NTPCR, Nucleoside-triphosphatase, Gallus gallus

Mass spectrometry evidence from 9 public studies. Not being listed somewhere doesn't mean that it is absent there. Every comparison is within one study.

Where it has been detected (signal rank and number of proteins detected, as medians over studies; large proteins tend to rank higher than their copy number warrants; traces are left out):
- embryonic fibroblasts: no. 1000 of 2300 (1 study)
- brain: no. 2300 of 6300 (1 study)
- midbrain: no. 2300 of 5800 (1 study)
- liver: no. 2300 of 5300 (1 study)
- DT40 cells: no. 2500 of 5100 (2 studies, 2200 to 2800)
- chondrogenic micromass culture: no. 3100 of 5900 (1 study)
- bursa of Fabricius (Gallus gallus with Reticuloendotheliosis virus): no. 3800 of 5600 (1 study)

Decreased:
- chondrogenic micromass cultures from chicken embryonic limb bud chondroprogenitor cells; day 6 vs day 1 of chondrogenic culture: 3.2x (n=3)

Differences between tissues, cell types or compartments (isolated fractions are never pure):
- Gallus gallus embryo cells; migrasomes (collagen) vs cell body: 1.4x lower (n=3)
- Gallus gallus embryo cells; migrasomes (trypsin) vs cell body: 1.3x lower (n=2)